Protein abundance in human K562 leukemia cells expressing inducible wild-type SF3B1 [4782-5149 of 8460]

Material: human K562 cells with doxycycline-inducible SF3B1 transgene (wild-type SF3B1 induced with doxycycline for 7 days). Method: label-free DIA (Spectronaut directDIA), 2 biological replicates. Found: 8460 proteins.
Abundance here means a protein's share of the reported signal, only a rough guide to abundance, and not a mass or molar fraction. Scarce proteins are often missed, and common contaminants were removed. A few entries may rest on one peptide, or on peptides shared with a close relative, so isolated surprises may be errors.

Phosphatidylinositol 4-kinase beta (PI4KB) [Q9UBF8]: 22 ppm; Fasciculation and elongation protein zeta-2 (FEZ2) [Q9UHY8]: 22 ppm; LanC-like protein 3 (LANCL3) [Q6ZV70]: 22 ppm; FIGNL1-interacting regulator of recombination and mitosis (FIRRM) [Q9NSG2]: 22 ppm; Ras GTPase-activating protein 1 (RASA1) [P20936]: 22 ppm; Putative heat shock protein HSP 90-alpha A5 (HSP90AA5P) [Q58FG0]: 22 ppm; Protein CLEC16A (CLEC16A) [Q2KHT3]: 22 ppm; Histone-lysine N-methyltransferase 2A (KMT2A) [Q03164]: 22 ppm; Protein FAM76B (FAM76B) [Q5HYJ3]: 22 ppm; GPN-loop GTPase 3 (GPN3) [Q9UHW5]: 22 ppm; Soluble calcium-activated nucleotidase 1 (CANT1) [Q8WVQ1]: 22 ppm; Glycophorin-C (GYPC) [P04921]: 22 ppm; Upstream stimulatory factor 1 (USF1) [P22415]: 22 ppm; LETM1 domain-containing protein 1 (LETMD1) [Q6P1Q0]: 22 ppm; Regulation of nuclear pre-mRNA domain-containing protein 1A (RPRD1A) [Q96P16]: 22 ppm; Proton-coupled zinc antiporter SLC30A9, mitochondrial (SLC30A9) [Q6PML9]: 22 ppm; Sin3 histone deacetylase corepressor complex component SDS3 (SUDS3) [Q9H7L9]: 22 ppm; Sentrin-specific protease 2 (SENP2) [Q9HC62]: 22 ppm; Centrosomal protein of 85 kDa (CEP85) [Q6P2H3]: 22 ppm; Nuclear factor 1 A-type (NFIA) [Q12857]: 22 ppm; Pleckstrin homology-like domain family B member 1 (PHLDB1) [Q86UU1]: 22 ppm; Centrosomal protein CEP57L1 (CEP57L1) [Q8IYX8]: 22 ppm; MAPK regulated corepressor interacting protein 2 (MCRIP2) [Q9BUT9]: 22 ppm; Spindle and kinetochore-associated protein 2 (SKA2) [Q8WVK7]: 22 ppm; Rhophilin-2 (RHPN2) [Q8IUC4]: 22 ppm; Ribonuclease P/MRP protein subunit POP5 (POP5) [Q969H6]: 22 ppm; Diphthamide biosynthesis protein 3 (DPH3) [Q96FX2]: 22 ppm.
Probable E3 ubiquitin-protein ligase HECTD4 (HECTD4) [Q9Y4D8]: 22 ppm; Pecanex-like protein 3 (PCNX3) [Q9H6A9]: 22 ppm; Bromodomain adjacent to zinc finger domain protein 1A (BAZ1A) [Q9NRL2]: 22 ppm; Beta-2-syntrophin (SNTB2) [Q13425]: 22 ppm; PCNA-associated factor (PCLAF) [Q15004]: 22 ppm; HEAT repeat-containing protein 6 (HEATR6) [Q6AI08]: 22 ppm; Argininosuccinate lyase (ASL) [P04424]: 21 ppm; Integrator complex subunit 12 (INTS12) [Q96CB8]: 21 ppm; Mitochondrial outer membrane protein SLC25A46 (SLC25A46) [Q96AG3]: 21 ppm; Lysosomal-associated transmembrane protein 4B (LAPTM4B) [Q86VI4]: 21 ppm; Methyl-CpG-binding domain protein 2 (MBD2) [Q9UBB5]: 21 ppm; Neurofibromin (NF1) [P21359]: 21 ppm; NTF2-related export protein 2 (NXT2) [Q9NPJ8]: 21 ppm; NAD-dependent protein deacylase sirtuin-6 (SIRT6) [Q8N6T7]: 21 ppm; Mismatch repair endonuclease PMS2 (PMS2) [P54278]: 21 ppm; WD repeat-containing protein WRAP73 (WRAP73) [Q9P2S5]: 21 ppm; Ubiquinone biosynthesis monooxygenase COQ6, mitochondrial (COQ6) [Q9Y2Z9]: 21 ppm; Phosphopantothenoylcysteine decarboxylase (PPCDC) [Q96CD2]: 21 ppm; Motile sperm domain-containing protein 2 (MOSPD2) [Q8NHP6]: 21 ppm; Nuclear receptor-binding factor 2 (NRBF2) [Q96F24]: 21 ppm; Protein MMS22-like (MMS22L) [Q6ZRQ5]: 21 ppm; Deoxynucleoside triphosphate triphosphohydrolase SAMHD1 (SAMHD1) [Q9Y3Z3]: 21 ppm; Integrator complex subunit 14 (INTS14) [Q96SY0]: 21 ppm; Acyl-CoA-binding domain-containing protein 5 (ACBD5) [Q5T8D3]: 21 ppm; DNA-directed RNA polymerase III subunit RPC9 (CRCP) [O75575]: 21 ppm; Chloride intracellular channel protein 6 (CLIC6/CLIC5) [Q96NY7]: 21 ppm; ATP-dependent DNA helicase DDX31 (DDX31) [Q9H8H2]: 21 ppm.
Transcription initiation factor TFIID subunit 10 (TAF10) [Q12962]: 21 ppm; Segment polarity protein dishevelled homolog DVL-2 (DVL2) [O14641]: 21 ppm; Protein-tyrosine kinase 2-beta (PTK2B) [Q14289]: 21 ppm; Ribosome-releasing factor 2, mitochondrial (GFM2) [Q969S9]: 21 ppm; Breast cancer anti-estrogen resistance protein 1 (BCAR1) [P56945]: 21 ppm; Zinc finger protein 787 (ZNF787) [Q6DD87]: 21 ppm; Anion exchange protein 2 (SLC4A2) [P04920]: 21 ppm; DNA mismatch repair protein Msh3 (MSH3) [P20585]: 21 ppm; Translation initiation factor IF-3, mitochondrial (MTIF3) [Q9H2K0]: 21 ppm; Dynein light chain Tctex-type 1 (DYNLT1) [P63172]: 21 ppm; Endothelial transcription factor GATA-2 (GATA2) [P23769]: 21 ppm; Transcription factor Sp1 (SP1) [P08047]: 21 ppm; Cytochrome c oxidase assembly protein COX11, mitochondrial (COX11) [Q9Y6N1]: 21 ppm; Mitofusin-1 (MFN1) [Q8IWA4]: 21 ppm; Phosphatidylcholine:ceramide cholinephosphotransferase 1 (SGMS1) [Q86VZ5]: 21 ppm; Dynamin-binding protein (DNMBP) [Q6XZF7]: 21 ppm; Receptor expression-enhancing protein 4 (REEP4) [Q9H6H4]: 21 ppm; Rho GTPase-activating protein 9 (ARHGAP9) [Q9BRR9]: 21 ppm; Mothers against decapentaplegic homolog 4 (SMAD4) [Q13485]: 21 ppm; Smoothelin (SMTN) [P53814]: 21 ppm; Heat shock 70 kDa protein 1-like (HSPA1L) [P34931]: 21 ppm; CAAX prenyl protease 2 (RCE1) [Q9Y256]: 21 ppm; tRNA selenocysteine 1-associated protein 1 (TRNAU1AP) [Q9NX07]: 21 ppm; Thioredoxin-related transmembrane protein 4 (TMX4) [Q9H1E5]: 21 ppm; Proteasome maturation protein (POMP) [Q9Y244]: 21 ppm; Dual specificity mitogen-activated protein kinase kinase 3 (MAP2K3) [P46734]: 21 ppm; Unconventional myosin-XVIIIb (MYO18B) [Q8IUG5]: 21 ppm.
Vacuole membrane protein 1 (VMP1) [Q96GC9]: 21 ppm; D-2-hydroxyglutarate dehydrogenase, mitochondrial (D2HGDH) [Q8N465]: 21 ppm; Glucocorticoid modulatory element-binding protein 1 (GMEB1) [Q9Y692]: 21 ppm; THAP domain-containing protein 11 (THAP11) [Q96EK4]: 21 ppm; Centromere protein P (CENPP) [Q6IPU0]: 21 ppm; HAUS augmin-like complex subunit 6 (HAUS6) [Q7Z4H7]: 21 ppm; HEAT repeat-containing protein 5B (HEATR5B) [Q9P2D3]: 21 ppm; Zinc finger protein with KRAB and SCAN domains 8 (ZKSCAN8) [Q15776]: 21 ppm; Lipid droplet assembly factor 1 (LDAF1) [Q96B96]: 21 ppm; Procollagen galactosyltransferase 2 (COLGALT2) [Q8IYK4]: 21 ppm; CDC42 small effector protein 2 (CDC42SE2) [Q9NRR3]: 21 ppm; Phosphatidylinositol N-acetylglucosaminyltransferase subunit A (PIGA) [P37287]: 21 ppm; Rho guanine nucleotide exchange factor 11 (ARHGEF11) [O15085]: 21 ppm; Dual specificity protein kinase CLK2 (CLK2) [P49760]: 21 ppm; Mediator of RNA polymerase II transcription subunit 21 (MED21) [Q13503]: 21 ppm; NEDD4 family-interacting protein 1 (NDFIP1) [Q9BT67]: 21 ppm; Protein sel-1 homolog 1 (SEL1L) [Q9UBV2]: 21 ppm; Syntaxin-18 (STX18) [Q9P2W9]: 21 ppm; Androgen-induced gene 1 protein (AIG1) [Q9NVV5]: 21 ppm; Methionyl-tRNA formyltransferase, mitochondrial (MTFMT) [Q96DP5]: 21 ppm; STARD3 N-terminal-like protein (STARD3NL) [O95772]: 21 ppm; Sorting nexin-8 (SNX8) [Q9Y5X2]: 21 ppm; Cofilin-2 (CFL2) [Q9Y281]: 21 ppm; Agrin (AGRN) [O00468]: 21 ppm; Baculoviral IAP repeat-containing protein 5 (BIRC5) [O15392]: 21 ppm; CREB-binding protein (CREBBP) [Q92793]: 21 ppm; Ankycorbin (RAI14) [Q9P0K7]: 21 ppm.
DnaJ homolog subfamily C member 17 (DNAJC17) [Q9NVM6]: 21 ppm; Mitogen-activated protein kinase kinase kinase 20 (MAP3K20) [Q9NYL2]: 21 ppm; Protein disulfide isomerase CRELD2 (CRELD2) [Q6UXH1]: 21 ppm; Histone acetyltransferase KAT7 (KAT7) [O95251]: 21 ppm; Wee1-like protein kinase (WEE1) [P30291]: 21 ppm; Lethal(2) giant larvae protein homolog 1 (LLGL1) [Q15334]: 21 ppm; T-cell acute lymphocytic leukemia protein 1 (TAL1) [P17542]: 21 ppm; Sorbin and SH3 domain-containing protein 1 (SORBS1) [Q9BX66]: 21 ppm; von Willebrand factor A domain-containing protein 5A (VWA5A) [O00534]: 21 ppm; Required for meiotic nuclear division protein 1 homolog (RMND1) [Q9NWS8]: 21 ppm; Polycomb complex protein BMI-1 (BMI1) [P35226]: 20 ppm; Zinc finger protein 692 (ZNF692) [Q9BU19]: 20 ppm; Methylmalonate-semialdehyde/malonate-semialdehyde dehydrogenase [acylating], mitochondrial (ALDH6A1) [Q02252]: 20 ppm; Heme A synthase COX15 (COX15) [Q7KZN9]: 20 ppm; 1,4-alpha-glucan-branching enzyme (GBE1) [Q04446]: 20 ppm; Transmembrane protein 201 (TMEM201) [Q5SNT2]: 20 ppm; Golgin subfamily A member 5 (GOLGA5) [Q8TBA6]: 20 ppm; Rab5 GDP/GTP exchange factor (RABGEF1) [Q9UJ41]: 20 ppm; Eukaryotic translation initiation factor 2-alpha kinase 1 (EIF2AK1) [Q9BQI3]: 20 ppm; Mediator of RNA polymerase II transcription subunit 22 (MED22) [Q15528]: 20 ppm; Rab GTPase-binding effector protein 2 (RABEP2) [Q9H5N1]: 20 ppm; Spindlin-4 (SPIN4) [Q56A73]: 20 ppm; DNA replication ATP-dependent helicase/nuclease DNA2 (DNA2) [P51530]: 20 ppm; E3 ubiquitin-protein ligase RNF31 (RNF31) [Q96EP0]: 20 ppm; Synergin gamma (SYNRG) [Q9UMZ2]: 20 ppm; 3-keto-steroid reductase/17-beta-hydroxysteroid dehydrogenase 7 (HSD17B7) [P56937]: 20 ppm; Vacuolar protein sorting-associated protein 41 homolog (VPS41) [P49754]: 20 ppm.
Integrin alpha-E (ITGAE) [P38570]: 20 ppm; Transcription factor Sp3 (SP3) [Q02447]: 20 ppm; Proton-coupled zinc antiporter SLC30A5 (SLC30A5) [Q8TAD4]: 20 ppm; 5-taurinomethyluridine-[tRNA] synthase subunit MTO1, mitochondrial (MTO1) [Q9Y2Z2]: 20 ppm; Protein CASC3 (CASC3) [O15234]: 20 ppm; Retinitis pigmentosa 9 protein (RP9) [Q8TA86]: 20 ppm; AFG1-like ATPase (AFG1L) [Q8WV93]: 20 ppm; Mitochondrial transcription rescue factor 1 (MTRES1) [Q9P0P8]: 20 ppm; E3 ubiquitin-protein ligase TRIM47 (TRIM47) [Q96LD4]: 20 ppm; Protein SCO2 homolog, mitochondrial (SCO2) [O43819]: 20 ppm; PX domain-containing protein kinase-like protein (PXK) [Q7Z7A4]: 20 ppm; Glycerophosphocholine phosphodiesterase GPCPD1 (GPCPD1) [Q9NPB8]: 20 ppm; Serine/threonine-protein phosphatase 2A 56 kDa regulatory subunit alpha isoform (PPP2R5A) [Q15172]: 20 ppm; Proto-oncogene c-Rel (REL) [Q04864]: 20 ppm; Ankyrin repeat and LEM domain-containing protein 2 (ANKLE2) [Q86XL3]: 20 ppm; Dedicator of cytokinesis protein 11 (DOCK11) [Q5JSL3]: 20 ppm; Serine/threonine-protein kinase PAK 1 (PAK1) [Q13153]: 20 ppm; Protein arginine N-methyltransferase 6 (PRMT6) [Q96LA8]: 20 ppm; DDB1- and CUL4-associated factor 11 (DCAF11) [Q8TEB1]: 20 ppm; Ubiquitin carboxyl-terminal hydrolase 34 (USP34) [Q70CQ2]: 20 ppm; LINE-1 retrotransposable element ORF1 protein (L1RE1) [Q9UN81]: 20 ppm; EKC/KEOPS complex subunit TPRKB (TPRKB) [Q9Y3C4]: 20 ppm; E3 ubiquitin-protein ligase ZFP91 (ZFP91) [Q96JP5]: 20 ppm; Laminin subunit gamma-1 (LAMC1) [P11047]: 20 ppm; Protein mono-ADP-ribosyltransferase PARP10 (PARP10) [Q53GL7]: 20 ppm; Serine/threonine-protein kinase N2 (PKN2) [Q16513]: 20 ppm; 3-ketodihydrosphingosine reductase (KDSR) [Q06136]: 20 ppm.
G-protein-signaling modulator 1 (GPSM1) [Q86YR5]: 20 ppm; Zinc finger protein 512B (ZNF512B) [Q96KM6]: 20 ppm; Nuclear factor related to kappa-B-binding protein (NFRKB) [Q6P4R8]: 20 ppm; DENN domain-containing protein 10 (DENND10) [Q8TCE6]: 20 ppm; Vesicle-associated membrane protein 3 (VAMP3) [Q15836]: 20 ppm; Nuclear envelope pore membrane protein POM 121 (POM121) [Q96HA1]: 20 ppm; DNA-directed RNA polymerase II subunit RPB11-a (POLR2J) [P52435]: 20 ppm; Uroporphyrinogen-III synthase (Mgu) [P10746]: 20 ppm; Calcium and integrin-binding protein 1 (CIB1) [Q99828]: 20 ppm; Mitochondrial ubiquitin ligase activator of NFKB 1 (MUL1) [Q969V5]: 20 ppm; Rap guanine nucleotide exchange factor 1 (RAPGEF1) [Q13905]: 20 ppm; 2-5A-dependent ribonuclease (RNASEL) [Q05823]: 20 ppm; Palmitoyltransferase ZDHHC5 (ZDHHC5) [Q9C0B5]: 20 ppm; DNA damage-binding protein 2 (DDB2) [Q92466]: 20 ppm; Arrestin domain-containing protein 1 (ARRDC1) [Q8N5I2]: 20 ppm; G protein-coupled receptor kinase 6 (GRK6) [P43250]: 20 ppm; Thromboxane-A synthase (TBXAS1) [P24557]: 20 ppm; Inositol-trisphosphate 3-kinase A (ITPKA) [P23677]: 20 ppm; Inactive tyrosine-protein kinase 7 (PTK7) [Q13308]: 20 ppm; Solute carrier family 53 member 1 (XPR1) [Q9UBH6]: 20 ppm; ADP-ribosylation factor-like protein 8A (ARL8A) [Q96BM9]: 20 ppm; Bcl2-associated agonist of cell death (BAD) [Q92934]: 20 ppm; WW domain-containing adapter protein with coiled-coil (WAC) [Q9BTA9]: 20 ppm; Leukocyte surface antigen CD53 (CD53) [P19397]: 20 ppm; GTPase HRas (HRAS) [P01112]: 20 ppm; Actin nucleation-promoting factor WAS (WAS) [P42768]: 20 ppm; Visinin-like protein 1 (VSNL1/HPCAL4) [P62760]: 20 ppm.
Putative EP400-like protein (EP400P1) [Q6ZTU2]: 20 ppm; Steroidogenic acute regulatory protein, mitochondrial (STAR) [P49675]: 20 ppm; E3 ubiquitin-protein ligase HECTD3 (HECTD3) [Q5T447]: 20 ppm; G1/S-specific cyclin-D3 (CCND3) [P30281]: 20 ppm; Serine/threonine-protein kinase ATR (ATR) [Q13535]: 20 ppm; Lysosomal alpha-glucosidase (GAA) [P10253]: 20 ppm; Thioredoxin-like protein 4B (TXNL4B) [Q9NX01]: 20 ppm; Cyclin-dependent kinase 4 inhibitor C (CDKN2C) [P42773]: 20 ppm; Cell surface glycoprotein MUC18 (MCAM) [P43121]: 20 ppm; Integrator complex subunit 2 (INTS2) [Q9H0H0]: 20 ppm; Partitioning defective 3 homolog (PARD3) [Q8TEW0]: 20 ppm; Tumor necrosis factor receptor superfamily member 8 (TNFRSF8) [P28908]: 20 ppm; DDB1- and CUL4-associated factor 5 (DCAF5) [Q96JK2]: 20 ppm; NGFI-A-binding protein 1 (NAB1) [Q13506]: 19 ppm; BTB/POZ domain-containing protein KCTD9 (KCTD9) [Q7L273]: 19 ppm; BET1-like protein (BET1L) [Q9NYM9]: 19 ppm; Coronin-2A (CORO2A) [Q92828]: 19 ppm; Ketohexokinase (KHK) [P50053]: 19 ppm; Protein max (MAX) [P61244]: 19 ppm; Phosphatidylserine decarboxylase proenzyme, mitochondrial (PISD) [Q9UG56]: 19 ppm; Centrosome and spindle pole-associated protein 1 (CSPP1) [Q1MSJ5]: 19 ppm; DNA-directed RNA polymerase III subunit RPC8 (POLR3H) [Q9Y535]: 19 ppm; Activating transcription factor 7-interacting protein 1 (ATF7IP) [Q6VMQ6]: 19 ppm; Zinc finger protein 670 (ZNF670) [Q9BS34]: 19 ppm; tRNA-splicing endonuclease subunit Sen54 (TSEN54) [Q7Z6J9]: 19 ppm; Small integral membrane protein 1 (SMIM1) [B2RUZ4]: 19 ppm; Ganglioside-induced differentiation-associated protein 2 (GDAP2) [Q9NXN4]: 19 ppm.
Distal membrane-arm assembly complex protein 1 (DMAC1) [Q96GE9]: 19 ppm; Vacuolar protein sorting-associated protein 37A (VPS37A) [Q8NEZ2]: 19 ppm; SH3 and PX domain-containing protein 2B (SH3PXD2B) [A1X283]: 19 ppm; Leucyl-cystinyl aminopeptidase (LNPEP) [Q9UIQ6]: 19 ppm; Enoyl-CoA hydratase domain-containing protein 3, mitochondrial (ECHDC3) [Q96DC8]: 19 ppm; Uncharacterized protein C9orf40 (C9orf40) [Q8IXQ3]: 19 ppm; Protein LBH (LBH) [Q53QV2]: 19 ppm; Methenyltetrahydrofolate synthase domain-containing protein (MTHFSD) [Q2M296]: 19 ppm; Folylpolyglutamate synthase, mitochondrial (FPGS) [Q05932]: 19 ppm; Tastin (TROAP) [Q12815]: 19 ppm; OTU domain-containing protein 4 (OTUD4) [Q01804]: 19 ppm; Suppressor of cytokine signaling 2 (SOCS2) [O14508]: 19 ppm; Son of sevenless homolog 1 (SOS1) [Q07889]: 19 ppm; Condensin-2 complex subunit H2 (NCAPH2) [Q6IBW4]: 19 ppm; ER membrane protein complex subunit 10 (EMC10) [Q5UCC4]: 19 ppm; IQ calmodulin-binding motif-containing protein 1 (IQCB1) [Q15051]: 19 ppm; Mortality factor 4-like protein 1 (MORF4L1) [Q9UBU8]: 19 ppm; Fatty acid desaturase 3 (FADS3) [Q9Y5Q0]: 19 ppm; Homer protein homolog 1 (HOMER1) [Q86YM7]: 19 ppm; Kinesin-like protein KIF1C (KIF1C) [O43896]: 19 ppm; FK506-binding protein-like (FKBPL) [Q9UIM3]: 19 ppm; Bridge-like lipid transfer protein family member 2 (BLTP2) [Q14667]: 19 ppm; Rhox homeobox family member 2 (RHOXF2) [Q9BQY4]: 19 ppm; Apoptotic protease-activating factor 1 (APAF1) [O14727]: 19 ppm; Probable ATP-dependent RNA helicase DHX40 (DHX40) [Q8IX18]: 19 ppm; Tropomyosin alpha-1 chain (TPM1) [P09493]: 19 ppm; Adenosine 5'-monophosphoramidase HINT3 (HINT3) [Q9NQE9]: 19 ppm.
Coagulation factor XIII A chain (F13A1) [P00488]: 19 ppm; Lysosomal-associated transmembrane protein 5 (LAPTM5) [Q13571]: 19 ppm; NPC1-like intracellular cholesterol transporter 1 (NPC1L1) [Q9UHC9]: 19 ppm; Interferon-induced helicase C domain-containing protein 1 (IFIH1) [Q9BYX4]: 19 ppm; Sulfiredoxin-1 (SRXN1) [Q9BYN0]: 19 ppm; Protein O-glucosyltransferase 1 (POGLUT1) [Q8NBL1]: 19 ppm; Sarcolemmal membrane-associated protein (SLMAP) [Q14BN4]: 19 ppm; Nuclear receptor coactivator 1 (NCOA1) [Q15788]: 19 ppm; Threonine synthase-like 1 (THNSL1) [Q8IYQ7]: 19 ppm; Probable thioesterase PNKD (PNKD) [Q8N490]: 19 ppm; Consortin (CNST) [Q6PJW8]: 19 ppm; Mitochondrial coenzyme A transporter SLC25A42 (SLC25A42) [Q86VD7]: 19 ppm; Glutamate dehydrogenase 2, mitochondrial (GLUD2) [P49448]: 19 ppm; ATP synthase mitochondrial F1 complex assembly factor 1 (ATPAF1) [Q5TC12]: 19 ppm; Ferredoxin-2, mitochondrial (FDX2) [Q6P4F2]: 19 ppm; Transmembrane protein 208 (TMEM208) [Q9BTX3]: 19 ppm; Phospholipase D1 (PLD1) [Q13393]: 19 ppm; Phosphatidylinositol 4,5-bisphosphate 3-kinase catalytic subunit gamma isoform (PIK3CG) [P48736]: 19 ppm; Kinesin-like protein KIF13B (KIF13B) [Q9NQT8]: 19 ppm; Mediator of RNA polymerase II transcription subunit 10 (MED10) [Q9BTT4]: 19 ppm; COMM domain-containing protein 3 (COMMD3) [Q9UBI1]: 19 ppm; SH3 domain-binding protein 5-like (SH3BP5L) [Q7L8J4]: 19 ppm; Heparan sulfate 2-O-sulfotransferase 1 (HS2ST1) [Q7LGA3]: 19 ppm; Vacuolar ATPase assembly protein VMA12 (VMA12) [Q8N511]: 19 ppm; tRNA N(3)-cytidine methyltransferase METTL8, mitochondrial (METTL8) [Q9H825]: 19 ppm; Zinc transporter ZIP11 (SLC39A11) [Q8N1S5]: 19 ppm; Syntaxin-16 (STX16) [O14662]: 19 ppm.
Tripartite motif-containing protein 59 (TRIM59) [Q8IWR1]: 19 ppm; Lysosomal dipeptide transporter MFSD1 (MFSD1) [Q9H3U5]: 19 ppm; Annexin A3 (ANXA3) [P12429]: 19 ppm; rRNA methyltransferase 2, mitochondrial (MRM2) [Q9UI43]: 19 ppm; ADP-ribose pyrophosphatase, mitochondrial (NUDT9) [Q9BW91]: 19 ppm; Telomerase Cajal body protein 1 (WRAP53) [Q9BUR4]: 19 ppm; Dedicator of cytokinesis protein 9 (DOCK9) [Q9BZ29]: 19 ppm; Nuclear factor 1 C-type (NFIC) [P08651]: 19 ppm; GATOR2 complex protein WDR59 (WDR59) [Q6PJI9]: 19 ppm; Heme-binding protein 1 (HEBP1) [Q9NRV9]: 19 ppm; Transcription factor JunB (JUNB) [P17275]: 19 ppm; Protein Jade-1 (JADE1) [Q6IE81]: 19 ppm; Kinesin-like protein KIFC3 (KIFC3) [Q9BVG8]: 19 ppm; DNA (cytosine-5)-methyltransferase 3B (DNMT3B) [Q9UBC3]: 19 ppm; CGG triplet repeat-binding protein 1 (CGGBP1) [Q9UFW8]: 19 ppm; Peptide chain release factor 1, mitochondrial (MTRF1) [O75570]: 19 ppm; Jerky protein homolog-like (JRKL) [Q9Y4A0]: 19 ppm; Zinc finger SWIM domain-containing protein 8 (ZSWIM8) [A7E2V4]: 19 ppm; Chromodomain-helicase-DNA-binding protein 3 (CHD3) [Q12873]: 19 ppm; Patatin-like phospholipase domain-containing protein 6 (PNPLA6) [Q8IY17]: 19 ppm; 40S small subunit processome assembly factor 1 (FSAF1) [Q8NDD1]: 19 ppm; Neurofilament heavy polypeptide (NEFH) [P12036]: 19 ppm; Cyclin-T1 (CCNT1) [O60563]: 19 ppm; Nuclear factor of activated T-cells, cytoplasmic 3 (NFATC3) [Q12968]: 19 ppm; Probable helicase with zinc finger domain (HELZ) [P42694]: 19 ppm; Ferritin heavy chain (FTH1) [P02794]: 19 ppm; Guanine nucleotide exchange protein SMCR8 (SMCR8) [Q8TEV9]: 19 ppm.
Dedicator of cytokinesis protein 6 (DOCK6) [Q96HP0]: 19 ppm; Distal membrane-arm assembly complex protein 2 (DMAC2) [Q9NW81]: 19 ppm; DNL-type zinc finger protein (DNLZ) [Q5SXM8]: 19 ppm; L-fucose kinase (FCSK) [Q8N0W3]: 19 ppm; C-myc promoter-binding protein (DENND4A) [Q7Z401]: 19 ppm; Methyltransferase-like 26 (METTL26) [Q96S19]: 19 ppm; Chymotrypsinogen B (CTRB1/CTRB2) [P17538]: 18 ppm; F-box/LRR-repeat protein 6 (FBXL6) [Q8N531]: 18 ppm; AT-rich interactive domain-containing protein 4A (ARID4A) [P29374]: 18 ppm; Calcium-responsive transcription factor (CARF) [Q8N187]: 18 ppm; Inositol monophosphatase 2 (IMPA2) [O14732]: 18 ppm; Desumoylating isopeptidase 1 (DESI1) [Q6ICB0]: 18 ppm; Tetratricopeptide repeat protein 5 (TTC5) [Q8N0Z6]: 18 ppm; Uncharacterized protein C1orf50 (C1orf50) [Q9BV19]: 18 ppm; PHD and RING finger domain-containing protein 1 (PHRF1) [Q9P1Y6]: 18 ppm; Methylmalonyl-CoA epimerase, mitochondrial (MCEE) [Q96PE7]: 18 ppm; Phosphatidylinositol 4-kinase type 2-alpha (PI4K2A) [Q9BTU6]: 18 ppm; Cytochrome c oxidase copper chaperone (COX17) [Q14061]: 18 ppm; SWI/SNF-related matrix-associated actin-dependent regulator of chromatin subfamily E member 1-related (HMG20B) [Q9P0W2]: 18 ppm; Inositol-tetrakisphosphate 1-kinase (ITPK1) [Q13572]: 18 ppm; 2-oxoglutarate and iron-dependent oxygenase JMJD4 (JMJD4) [Q9H9V9]: 18 ppm; Denticleless protein homolog (DTL) [Q9NZJ0]: 18 ppm; RNA-binding protein 38 (RBM38) [Q9H0Z9]: 18 ppm; Ankyrin repeat domain-containing protein 13A (ANKRD13A) [Q8IZ07]: 18 ppm; Protein FAM3C (FAM3C) [Q92520]: 18 ppm; E3 ubiquitin-protein ligase NEDD4 (NEDD4) [P46934]: 18 ppm; Calcineurin-binding protein cabin-1 (CABIN1) [Q9Y6J0]: 18 ppm.
E3 ubiquitin-protein ligase RNF113A (RNF113A) [O15541]: 18 ppm; Dual specificity protein kinase CLK3 (CLK3) [P49761]: 18 ppm; Neogenin (NEO1) [Q92859]: 18 ppm; C2 domain-containing protein 5 (C2CD5) [Q86YS7]: 18 ppm; ORC ubiquitin ligase 1 (OBI1) [Q5W0B1]: 18 ppm; Coiled-coil domain-containing protein 174 (CCDC174) [Q6PII3]: 18 ppm; Protein Abitram (ABITRAM) [Q9NX38]: 18 ppm; Ribonuclease P protein subunit p40 (RPP40) [O75818]: 18 ppm; SUN domain-containing protein 2 (SUN2) [Q9UH99]: 18 ppm; Maleylacetoacetate isomerase (GSTZ1) [O43708]: 18 ppm; Protein-S-isoprenylcysteine O-methyltransferase (ICMT) [O60725]: 18 ppm; AP-4 complex subunit beta-1 (AP4B1) [Q9Y6B7]: 18 ppm; Calcium-binding and coiled-coil domain-containing protein 2 (CALCOCO2) [Q13137]: 18 ppm; Ethanolamine kinase 1 (ETNK1) [Q9HBU6]: 18 ppm; Histone-lysine N-methyltransferase NSD2 (NSD2) [O96028]: 18 ppm; Glucosamine-6-phosphate deaminase 2 (GNPDA2) [Q8TDQ7]: 18 ppm; Megakaryocyte-associated tyrosine-protein kinase (MATK) [P42679]: 18 ppm; Ubinuclein-2 (UBN2) [Q6ZU65]: 18 ppm; GPI-anchor transamidase component PIGU (PIGU) [Q9H490]: 18 ppm; Mediator of RNA polymerase II transcription subunit 6 (MED6) [O75586]: 18 ppm; DDB1- and CUL4-associated factor 6 (DCAF6) [Q58WW2]: 18 ppm; CD44 antigen (CD44) [P16070]: 18 ppm; Mediator of RNA polymerase II transcription subunit 13-like (MED13L) [Q71F56]: 18 ppm; UDP-N-acetylglucosamine transferase subunit ALG13 (ALG13) [Q9NP73]: 18 ppm; Protein FMC1 homolog (FMC1) [Q96HJ9]: 18 ppm; GPALPP motifs-containing protein 1 (GPALPP1) [Q8IXQ4]: 18 ppm; TGF-beta-activated kinase 1 and MAP3K7-binding protein 2 (TAB2) [Q9NYJ8]: 18 ppm.
Armadillo repeat-containing X-linked protein 2 (ARMCX2) [Q7L311]: 18 ppm; Sharpin (SHARPIN) [Q9H0F6]: 18 ppm; ASNSD1 upstream open reading frame protein (ASDURF) [L0R819]: 18 ppm; Hypoxia-inducible factor 1-alpha inhibitor (HIF1AN) [Q9NWT6]: 18 ppm; Piezo-type mechanosensitive ion channel component 1 (PIEZO1) [Q92508]: 18 ppm; Selenoprotein S (SELENOS) [Q9BQE4]: 18 ppm; Dolichyldiphosphatase 1 (DOLPP1) [Q86YN1]: 18 ppm; Mechanosensitive cation channel TMEM63A (TMEM63A) [O94886]: 18 ppm; Nuclear receptor subfamily 2 group F member 6 (NR2F6) [P10588]: 18 ppm; Medium-chain acyl-CoA ligase ACSF2, mitochondrial (ACSF2) [Q96CM8]: 18 ppm; Secretory carrier-associated membrane protein 1 (SCAMP1) [O15126]: 18 ppm; Chromodomain-helicase-DNA-binding protein 2 (CHD2) [O14647]: 18 ppm; Tetratricopeptide repeat protein 9C (TTC9C) [Q8N5M4]: 18 ppm; Rho GTPase-activating protein 12 (ARHGAP12) [Q8IWW6]: 18 ppm; Tumor necrosis factor alpha-induced protein 8 (TNFAIP8) [O95379]: 18 ppm; Ubiquitin-conjugating enzyme E2 J2 (UBE2J2) [Q8N2K1]: 18 ppm; BTB/POZ domain-containing adapter for CUL3-mediated RhoA degradation protein 3 (KCTD10) [Q9H3F6]: 18 ppm.